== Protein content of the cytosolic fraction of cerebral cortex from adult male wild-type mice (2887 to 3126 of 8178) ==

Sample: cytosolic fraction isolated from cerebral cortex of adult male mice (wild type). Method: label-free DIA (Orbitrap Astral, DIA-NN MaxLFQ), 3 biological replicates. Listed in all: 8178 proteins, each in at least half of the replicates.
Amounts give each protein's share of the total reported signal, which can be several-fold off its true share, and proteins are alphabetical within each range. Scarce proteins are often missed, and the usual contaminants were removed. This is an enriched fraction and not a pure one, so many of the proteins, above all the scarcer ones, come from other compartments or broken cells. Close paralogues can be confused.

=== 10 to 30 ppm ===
2900026A02Rik; Aaas (Aladin): known location: nucleus and nuclear pore complex; Abcd2 (ATP-binding cassette sub-family D member 2): known location: peroxisome; Acacb (Acetyl-CoA carboxylase 2): known location: mitochondrion; Acadsb (Short/branched chain specific acyl-CoA dehydrogenase, mitochondrial): known location: mitochondrion; Acsf2 (Medium-chain acyl-CoA ligase ACSF2, mitochondrial): known location: mitochondrion; Akap12 (A-kinase anchor protein 12): known location: cytoplasm and cytoskeleton; Amfr (E3 ubiquitin-protein ligase AMFR): known location: endoplasmic reticulum; Ampd3 (AMP deaminase 3); Anapc4 (Anaphase-promoting complex subunit 4): known location: nucleus; Ap3s2 (AP-3 complex subunit sigma-2): known location: Golgi and cytoplasmic vesicle membrane; Arhgap5 (Rho GTPase-activating protein 5): known location: cytoplasm and cell membrane; Astn1 (Astrotactin-1): known location: cell membrane and perikaryon; Atrx (Transcriptional regulator ATRX): known location: nucleus and chromosome; Bid (BH3-interacting domain death agonist): known location: cytoplasm and mitochondrion; Bzw2; C2cd4c (C2 calcium-dependent domain-containing protein 4C); Cacnb4 (Voltage-dependent L-type calcium channel subunit beta-4); Cat (Catalase): known location: peroxisome; Cbs (Cystathionine beta-synthase): known location: cytoplasm and nucleus; Cc2d1b (Coiled-coil and C2 domain-containing protein 1B): known location: nucleus; Ccdc177 (Coiled-coil domain-containing protein 177); Ccdc6 (Coiled-coil domain-containing protein 6): known location: cytoplasm and cytoskeleton; Ccz1 (Vacuolar fusion protein CCZ1 homolog): known location: lysosome; Cdc37l1 (Hsp90 co-chaperone Cdc37-like 1): known location: cytoplasm; Cfap36 (Cilia- and flagella-associated protein 36): known location: nucleus and cytoplasm; Cfdp1 (Craniofacial development protein 1): known location: chromosome and centromere; Chchd6 (MICOS complex subunit Mic25): known location: mitochondrion; Chn1 (N-chimaerin); Chrm1 (Muscarinic acetylcholine receptor M1): known location: cell membrane and postsynaptic cell membrane.
Clcn4 (H(+)/Cl(-) exchange transporter 4): known location: early endosome membrane and late endosome membrane; Cnbp (CCHC-type zinc finger nucleic acid binding protein): known location: nucleus and cytoplasm; Cnih2 (Protein cornichon homolog 2): known location: endoplasmic reticulum and postsynaptic density; Commd2 (COMM domain-containing protein 2): known location: cytoplasm; Coq9 (Ubiquinone biosynthesis protein COQ9, mitochondrial): known location: mitochondrion; Coro2a (Coronin-2A); Creld1 (Protein disulfide isomerase Creld1): known location: membrane; Ctif (CBP80/20-dependent translation initiation factor): known location: cytoplasm and perinuclear region; Cyb5a (Cytochrome b5): known location: endoplasmic reticulum and microsome membrane; Dcaf11 (DDB1- and CUL4-associated factor 11); Dcun1d1 (DCN1-like protein 1): known location: nucleus and cytoplasm; Ddhd2 (Triacylglycerol hydrolase DDHD2): known location: cytoplasm and cytosol; Dennd4a; Dgkd (Diacylglycerol kinase delta): known location: cell membrane and membrane; Dglucy (D-glutamate cyclase, mitochondrial): known location: mitochondrion; Dhrs1 (Dehydrogenase/reductase SDR family member 1): known location: endoplasmic reticulum; Dnajc11 (DnaJ homolog subfamily C member 11): known location: mitochondrion; Eefsec (Selenocysteine-specific elongation factor): known location: cytoplasm and nucleus; Eftud2 (116 kDa U5 small nuclear ribonucleoprotein component): known location: nucleus; Ehbp1 (EH domain-binding protein 1): known location: cytoplasm and membrane; Eif1a (Eukaryotic translation initiation factor 1A): known location: cytoplasm; Eml1 (Echinoderm microtubule-associated protein-like 1): known location: cytoplasm and perinuclear region; Errfi1 (ERBB receptor feedback inhibitor 1): known location: cytoplasm and cell membrane; Esyt1 (Extended synaptotagmin-1): known location: endoplasmic reticulum and cell membrane; Etfdh (Electron transfer flavoprotein-ubiquinone oxidoreductase, mitochondrial): known location: mitochondrion; Evi5l; Exoc7 (Exocyst complex component 7): known location: cytoplasm and cytosol; Fbxl19 (F-box/LRR-repeat protein 19); Fcsk (L-fucose kinase); Fgb (Fibrinogen beta chain): known location: secreted.
Flii (Protein flightless-1 homolog): known location: nucleus and cytoplasm; Fnbp1 (Formin-binding protein 1): known location: cytoplasm and cytoskeleton; Fubp1 (Far upstream element-binding protein 1): known location: nucleus; Fyn (Tyrosine-protein kinase Fyn): known location: cytoplasm and nucleus; Gab2 (GRB2-associated-binding protein 2): known location: cytoplasm and cell membrane; Gabrb3 (Gamma-aminobutyric acid receptor subunit beta-3): known location: postsynaptic cell membrane and cell membrane; Gdpd1 (Lysophospholipase D GDPD1): known location: cytoplasm and membrane; Gfod1 (Glucose-fructose oxidoreductase domain-containing protein 1): known location: secreted; Ggact (Gamma-glutamylaminecyclotransferase); Glmn (Glomulin); Golga4 (Golgin subfamily A member 4): known location: cytoplasm and Golgi; Golt1b (Vesicle transport protein GOT1B): known location: Golgi; Gramd1b (Protein Aster-B): known location: endoplasmic reticulum and cell membrane; Gria4 (Glutamate receptor 4): known location: cell membrane and postsynaptic cell membrane; Grid2 (Glutamate receptor ionotropic, delta-2): known location: postsynaptic cell membrane; Grk3 (G protein-coupled receptor kinase 3): known location: postsynapse and presynapse; Grm2 (Metabotropic glutamate receptor 2): known location: cell membrane and synapse; Gtf2i (General transcription factor II-I): known location: cytoplasm and nucleus; Gyg1 (Glycogenin-1): known location: cytoplasm and nucleus; Hapln2 (Hyaluronan and proteoglycan link protein 2): known location: secreted and extracellular space; Hccs (Holocytochrome c-type synthase): known location: mitochondrion and membrane; Hspa14 (Heat shock 70 kDa protein 14): known location: cytoplasm and cytosol; Hspbp1 (Hsp70-binding protein 1); Ilf3 (Interleukin enhancer-binding factor 3): known location: nucleus and nucleolus; Irf3 (Interferon regulatory factor 3): known location: cytoplasm and nucleus; Itfg2 (KICSTOR complex protein ITFG2): known location: lysosome; Itm2b (Integral membrane protein 2B): known location: Golgi and cell membrane; Katnal1 (Katanin p60 ATPase-containing subunit A-like 1): known location: cytoplasm and cytoskeleton; Kcna2 (Potassium voltage-gated channel subfamily A member 2): known location: cell membrane and membrane; Kcnj3 (G protein-activated inward rectifier potassium channel 1): known location: membrane.
Kctd4 (BTB/POZ domain-containing protein KCTD4); Kdelr1 (ER lumen protein-retaining receptor 1): known location: Golgi and cytoplasmic vesicle; Kyat1 (Kynurenine--oxoglutarate transaminase 1): known location: cytoplasm and cytosol; Lamp2 (Lysosome-associated membrane glycoprotein 2): known location: lysosome and endosome membrane; Lpgat1 (Acyl-CoA:lysophosphatidylglycerol acyltransferase 1): known location: endoplasmic reticulum; Lrpprc (Leucine-rich PPR motif-containing protein, mitochondrial): known location: mitochondrion and nucleus; Lrrc7 (Leucine-rich repeat-containing protein 7): known location: cytoplasm and postsynaptic density; Lsm14a (Protein LSM14 homolog A): known location: cytoplasm and p-body; Lysmd2 (LysM and putative peptidoglycan-binding domain-containing protein 2); Magi2 (Membrane-associated guanylate kinase, WW and PDZ domain-containing protein 2): known location: cytoplasm and late endosome; Manf (Mesencephalic astrocyte-derived neurotrophic factor): known location: secreted and endoplasmic reticulum; Mast3 (Microtubule-associated serine/threonine-protein kinase 3): known location: cytoplasm; Me2 (NAD-dependent malic enzyme, mitochondrial): known location: mitochondrion; Mfn1 (Mitofusin-1): known location: mitochondrion; Mief1 (Mitochondrial dynamics protein MID51): known location: mitochondrion; Mindy2 (Ubiquitin carboxyl-terminal hydrolase MINDY-2); Mios (GATOR2 complex protein MIOS): known location: lysosome; Mlec (Malectin): known location: endoplasmic reticulum; Mobp (Myelin-associated oligodendrocyte basic protein): known location: cytoplasm and perinuclear region; Mogs (Mannosyl-oligosaccharide glucosidase): known location: endoplasmic reticulum; Mpst (3-mercaptopyruvate sulfurtransferase): known location: cytoplasm and mitochondrion; Mrtfa (Myocardin-related transcription factor A): known location: cytoplasm and nucleus; Mta2 (Metastasis-associated protein MTA2): known location: nucleus; Mtnd1 (NADH-ubiquinone oxidoreductase chain 1): known location: mitochondrion; Mtx1 (Metaxin-1): known location: mitochondrion; Mvd (Diphosphomevalonate decarboxylase): known location: cytoplasm; Myadm (Myeloid-associated differentiation marker): known location: membrane; Myh14 (Myosin-14); Naa20 (N-alpha-acetyltransferase 20): known location: cytoplasm and nucleus; Nanp (N-acylneuraminate-9-phosphatase).
Nav1 (Neuron navigator 1): known location: cytoplasm and cytoskeleton; Nck1 (SH2/SH3 adapter protein Nck1): known location: cytoplasm and endoplasmic reticulum; Ncln (BOS complex subunit NCLN): known location: endoplasmic reticulum; Ndufa5 (NADH dehydrogenase [ubiquinone] 1 alpha subcomplex subunit 5): known location: mitochondrion; Ndufb6 (NADH dehydrogenase [ubiquinone] 1 beta subcomplex subunit 6): known location: mitochondrion; Ndufb9 (NADH dehydrogenase [ubiquinone] 1 beta subcomplex subunit 9): known location: mitochondrion; Ndufs5 (NADH dehydrogenase [ubiquinone] iron-sulfur protein 5): known location: mitochondrion; Nln (Neurolysin, mitochondrial): known location: mitochondrion and cytoplasm; Nme3 (Nucleoside diphosphate kinase 3): known location: mitochondrion and cytoplasm; Nolc1 (Nucleolar and coiled-body phosphoprotein 1): known location: nucleus and nucleolus; Ntaq1 (Protein N-terminal glutamine amidohydrolase): known location: cytoplasm and cytosol; Nudcd1 (NudC domain-containing protein 1): known location: cytoplasm and nucleus; Nudt12 (NAD-capped RNA hydrolase NUDT12): known location: cytoplasm and peroxisome; Nudt9 (ADP-ribose pyrophosphatase, mitochondrial): known location: mitochondrion; Nup62 (Nuclear pore glycoprotein p62): known location: nucleus and nuclear pore complex; Ocrl (Inositol polyphosphate 5-phosphatase OCRL): known location: cytoplasmic vesicle and phagosome membrane; Osbpl10 (Oxysterol-binding protein-related protein 10): known location: cytoplasm and cytoskeleton; Osbpl3 (Oxysterol-binding protein-related protein 3): known location: endoplasmic reticulum and cytoplasm; Padi2 (Protein-arginine deiminase type-2): known location: cytoplasm; Pag1 (Phosphoprotein associated with glycosphingolipid-enriched microdomains 1): known location: cell membrane; Pam (Peptidyl-glycine alpha-amidating monooxygenase): known location: cytoplasmic vesicle and secretory vesicle membrane; Pbdc1 (Protein PBDC1); Pcca (Propionyl-CoA carboxylase alpha chain, mitochondrial): known location: mitochondrion; Pcdhgc5; Pfdn1 (Prefoldin subunit 1); Pfkfb2 (6-phosphofructo-2-kinase/fructose-2,6-bisphosphatase 2); Pip4p1 (Type 1 phosphatidylinositol 4,5-bisphosphate 4-phosphatase): known location: late endosome membrane and lysosome; Plcd1 (1-phosphatidylinositol 4,5-bisphosphate phosphodiesterase delta-1); Pllp (Plasmolipin): known location: membrane and cell membrane; Ppil1 (Peptidyl-prolyl cis-trans isomerase-like 1): known location: nucleus.
Ppp1r12c (Protein phosphatase 1 regulatory subunit 12C): known location: cytoplasm and cytoskeleton; Preb (Guanine nucleotide-exchange factor SEC12): known location: endoplasmic reticulum and nucleus; Prr36; Prrc2a (Protein PRRC2A): known location: cytoplasm and nucleus; Prrc2b (Protein PRRC2B); Prune2 (Protein prune homolog 2): known location: cytoplasm; Ptpn9 (Tyrosine-protein phosphatase non-receptor type 9): known location: cytoplasm; Ptpra (Receptor-type tyrosine-protein phosphatase alpha): known location: cell membrane and cell junction; Ptrh2 (Peptidyl-tRNA hydrolase 2, mitochondrial): known location: mitochondrion; Qpctl (Glutaminyl-peptide cyclotransferase-like protein): known location: Golgi; Rabgap1l (Rab GTPase-activating protein 1-like): known location: early endosome and Golgi; Ranbp9 (Ran-binding protein 9): known location: cytoplasm and cell membrane; Rbck1 (RanBP-type and C3HC4-type zinc finger-containing protein 1); Rbmx (RNA-binding motif protein, X chromosome): known location: nucleus; Rbsn (Rabenosyn-5): known location: cell membrane and early endosome membrane; Rcc2 (Protein RCC2): known location: nucleus and nucleolus; Rgs7bp (Regulator of G-protein signaling 7-binding protein): known location: nucleus and cytoplasm; Rtf1 (RNA polymerase-associated protein RTF1 homolog): known location: nucleus and nucleoplasm; Rwdd1 (RWD domain-containing protein 1); Sap18b; Scamp4 (Secretory carrier-associated membrane protein 4): known location: membrane; Scrg1 (Scrapie-responsive protein 1): known location: secreted; Sdf2 (Stromal cell-derived factor 2): known location: secreted; Sec61a1 (Protein transport protein Sec61 subunit alpha isoform 1): known location: endoplasmic reticulum; Sephs1 (Selenide, water dikinase 1): known location: cell membrane and nucleus; Sf3a2 (Splicing factor 3A subunit 2): known location: nucleus; Sf3b1 (Splicing factor 3B subunit 1): known location: nucleus; Sf3b5 (Splicing factor 3B subunit 5): known location: nucleus; Sgsm1 (Small G protein signaling modulator 1): known location: Golgi and cytoplasm; Sh3gl3 (Endophilin-A3): known location: cytoplasm and early endosome membrane.
Shank3 (SH3 and multiple ankyrin repeat domains protein 3): known location: cytoplasm and synapse; Shc3 (SHC-transforming protein 3); Slc16a1 (Monocarboxylate transporter 1): known location: cell membrane and basolateral cell membrane; Slc27a4 (Long-chain fatty acid transport protein 4): known location: endoplasmic reticulum; Slc2a13 (Proton myo-inositol cotransporter): known location: cell membrane; Slc30a9 (Proton-coupled zinc antiporter SLC30A9, mitochondrial): known location: mitochondrion and nucleus; Slc39a10 (Zinc transporter ZIP10): known location: cell membrane and apical cell membrane; Slc7a8 (Large neutral amino acids transporter small subunit 2): known location: cell membrane and basolateral cell membrane; Slc9a6 (Sodium/hydrogen exchanger 6): known location: endosome membrane and recycling endosome membrane; Sltm (SAFB-like transcription modulator): known location: nucleus; Smarca2 (SWI/SNF-related matrix-associated actin-dependent regulator of chromatin subfamily A member 2): known location: nucleus; Snf8 (Vacuolar-sorting protein SNF8): known location: cytoplasm and endosome membrane; Sorcs3 (VPS10 domain-containing receptor SorCS3): known location: cell membrane and synaptic cell membrane; Speg (Striated muscle-specific serine/threonine-protein kinase): known location: nucleus; Sphkap (A-kinase anchor protein SPHKAP): known location: cytoplasm; Spire1 (Protein spire homolog 1): known location: cytoplasm and cytoskeleton; Spon1 (Spondin-1): known location: secreted and extracellular space; Sqstm1 (Sequestosome-1): known location: cytoplasmic vesicle and autophagosome; Sra1 (Steroid receptor RNA activator 1): known location: nucleus and cytoplasm; Srpk1 (SRSF protein kinase 1): known location: cytoplasm and nucleus; Ssr4 (Translocon-associated protein subunit delta): known location: endoplasmic reticulum; Stard10 (START domain-containing protein 10): known location: cell projection and cilium; Stat3 (Signal transducer and activator of transcription 3): known location: cytoplasm and nucleus; Stk11 (Serine/threonine-protein kinase STK11): known location: nucleus and cytoplasm; Stk38l (Serine/threonine-protein kinase 38-like): known location: cytoplasm and cytoskeleton; Stx6 (Syntaxin-6): known location: Golgi and recycling endosome membrane; Stxbp3 (Syntaxin-binding protein 3): known location: cytoplasm and cytosol; Stxbp6 (Syntaxin-binding protein 6): known location: cytoplasm and membrane; Surf4 (Surfeit locus protein 4): known location: endoplasmic reticulum and Golgi; Syt12 (Synaptotagmin-12): known location: cytoplasmic vesicle and secretory vesicle.
Tbcc (Tubulin-specific chaperone C): known location: cytoplasm; Tbcel (Tubulin-specific chaperone cofactor E-like protein): known location: cytoplasm and cytoskeleton; Tcp11l1 (T-complex protein 11-like protein 1); Tecpr2; Tgm2 (Protein-glutamine gamma-glutamyltransferase 2): known location: cytoplasm and cytosol; Them4 (Acyl-coenzyme A thioesterase THEM4): known location: cell membrane and cell projection; Tjp2 (Tight junction protein 2): known location: cell junction and adherens junction; Tmem14c (Transmembrane protein 14C): known location: mitochondrion; Tnfaip8l3 (Tumor necrosis factor alpha-induced protein 8-like protein 3): known location: cytoplasm and cell membrane; Tnpo1 (Transportin-1): known location: cytoplasm and nucleus; Tpmt (Thiopurine S-methyltransferase): known location: cytoplasm; Trappc2 (Trafficking protein particle complex subunit 2): known location: cytoplasm and perinuclear region; Trappc2l (Trafficking protein particle complex subunit 2-like protein): known location: cytoplasm and perinuclear region; Trim46 (Tripartite motif-containing protein 46): known location: cell projection and axon; Trp53rka; Tsc2 (Tuberin): known location: lysosome and cytoplasm; Tspan2 (Tetraspanin-2): known location: membrane; Ube2g1 (Ubiquitin-conjugating enzyme E2 G1); Ube2r2 (Ubiquitin-conjugating enzyme E2 R2); Ubr3 (E3 ubiquitin-protein ligase UBR3): known location: membrane; Ufm1 (Ubiquitin-fold modifier 1): known location: nucleus and cytoplasm; Usp31; Usp35; Vipas39 (Spermatogenesis-defective protein 39 homolog): known location: cytoplasm and cytoplasmic vesicle; Vps41 (Vacuolar protein sorting-associated protein 41 homolog): known location: endosome membrane and late endosome membrane; Wdfy3 (WD repeat and FYVE domain-containing protein 3): known location: nucleus and cytoplasm; Wipf2 (WAS/WASL-interacting protein family member 2): known location: cytoplasm and cytoskeleton; Wrnip1 (ATPase WRNIP1): known location: nucleus and cytoplasm; Znf326 (DBIRD complex subunit ZNF326): known location: nucleus; Zwint (Outer kinetochore KNL1 complex subunit ZWINT): known location: nucleus and chromosome.